## PBANKA_1115200 (conserved Plasmodium protein, unknown function) in Plasmodium berghei

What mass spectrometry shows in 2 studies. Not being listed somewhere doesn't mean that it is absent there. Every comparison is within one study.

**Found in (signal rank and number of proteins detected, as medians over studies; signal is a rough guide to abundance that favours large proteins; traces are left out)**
zygotes | no. 310 of 1200 (1 study)

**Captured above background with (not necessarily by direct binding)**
anti-RFP pull-downs from Plasmodium berghei ANKA gametocytes | mCherry-PP1c pull-down vs wild-type control pull-down | 3.8x (n=5)
anti-RFP pull-downs from Plasmodium berghei ANKA schizonts | mCherry-PP1c pull-down vs wild-type control pull-down | 5.6x (n=5)